Tenm2 Teneurin-2 in Mus musculus

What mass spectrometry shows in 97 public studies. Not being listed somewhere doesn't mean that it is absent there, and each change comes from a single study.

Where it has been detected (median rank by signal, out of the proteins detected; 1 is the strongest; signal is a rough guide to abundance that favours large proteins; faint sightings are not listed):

- cultured hippocampal neurons [no. 800 of 4400 (1 study)]
- cortical neurons [no. 1400 of 5500 (6 studies, 1100 to 2300)]
- cortical neurons (Mus musculus with West Nile virus) [no. 1900 of 4800 (1 study)]
- hippocampus [no. 1900 of 4800 (29 studies, middle half 1500 to 2500)]
- dentate gyrus [no. 2100 of 4700 (1 study)]
- hippocampal neurons [no. 2600 of 7300 (2 studies, 2200 to 3000)]
- cerebral cortex [no. 2500 of 6500 (8 studies, middle half 1900 to 2800)]
- primary neurons [no. 3000 of 9200 (1 study)]
- brain [no. 2500 of 6000 (25 studies, middle half 1900 to 3400)]
- thalamus [no. 3100 of 8800 (1 study)]
- prefrontal cortex [no. 2500 of 5600 (4 studies, 2300 to 4100)]
- striatum [no. 2800 of 6500 (5 studies, 300 to 3100)]
- embryonic cerebral cortex [no. 2800 of 6200 (2 studies, 2100 to 3600)]
- frontal cortex [no. 2800 of 5400 (2 studies, 2600 to 2900)]
- MIN6 cells [no. 4100 of 8300 (1 study)]
- hypothalamus [no. 3700 of 6700 (4 studies, 3200 to 4700)]
- liver [no. 4200 of 8100 (2 studies, 3800 to 4600)]
- kidney [no. 4300 of 8200 (2 studies, 4000 to 4600)]
- brainstem [no. 3400 of 5000 (2 studies, 2200 to 4600)]

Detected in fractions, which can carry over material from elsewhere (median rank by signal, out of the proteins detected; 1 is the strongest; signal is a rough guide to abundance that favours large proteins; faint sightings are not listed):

- brain, membranes [no. 590 of 3900 (3 studies, 410 to 780)]
- cerebral cortex, synaptoneurosomes [no. 930 of 8600 (1 study)]
- hippocampus, synaptosomes [no. 830 of 4800 (1 study)]
- forebrain, integral membranes [no. 580 of 1900 (1 study)]
- cerebral cortex, synaptosomes [no. 1100 of 4800 (1 study)]

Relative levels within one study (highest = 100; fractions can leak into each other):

- brain 100, liver 40, kidney 35
- hippocampus 100, cerebral cortex 89, cerebellum 38
- brain 100, liver 43, kidney 43
- hippocampus 100, septum 56, striatum 52, tectum 50, down to cerebellum 18

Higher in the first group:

- Foxn1 overexpression vs GFP control, both in normoxia, in cultured mouse keratinocytes co-cultured with dermal fibroblasts: 3.3×
- E15.5 vs E14, in neocortex lysate of CD-1 mice: 9× (n=3)
- E17 vs E15.5, in polysome fraction from neocortex of CD-1 mice: 2.2× (n=3)

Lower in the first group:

- 4 weeks vs 1 week of age, in brain of C57BL/6J mice: 2.7× (n=9)

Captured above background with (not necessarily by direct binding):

- PSD95 intrabody-TurboID vs control TurboID, wild-type mice, 6 months, in biotinylated proteins captured from hippocampal CA1 pyramidal neurons of mice: 2.6× (n=4)
- PSD95 intrabody-TurboID vs control TurboID, AppNL-G-F mice, 6 months, in biotinylated proteins captured from hippocampal CA1 pyramidal neurons of mice: 2.5× (n=4)
- PSD95-TurboID in stratum oriens vs control TurboID, in biotinylated proteins captured from hippocampal CA1 of mice: 2.3× (n=4)
- PSD95-TurboID in stratum radiatum vs control TurboID, in biotinylated proteins captured from hippocampal CA1 of mice: 2.9× (n=4)

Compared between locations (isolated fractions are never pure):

- isolated brain endothelial cells vs full brain tissue, in Mus musculus: 5.5× lower (n=4)
- cerebellum vs hippocampus, males, in Mus musculus synaptic membranes: 4.5× lower (n=4)
- cerebellum vs frontal cortex, in Mus musculus: 2.6× lower (n=8)
- GFP-positive interneurons vs GFP-negative cells, both sham, in Mus musculus: 3.8× higher (n=6)
- dorsal spinal cord vs dorsal root ganglia, in Mus musculus: 2.1× lower (n=6)
- kidney vs brain, in Mus musculus: 2.9× lower (n=2)
- kidney vs brain, in Mus musculus: 2.3× lower (n=2)
- liver vs brain, in Mus musculus: 2.5× lower (n=2)
- liver vs brain, in Mus musculus: 2.3× lower (n=2)

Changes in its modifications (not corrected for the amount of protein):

- S26 phosphorylation (Q9WTS5): TrkC D240A;D242A knock-in vs wild type, in cortex of 4-6 week-old mice: 1.4× higher (n=4)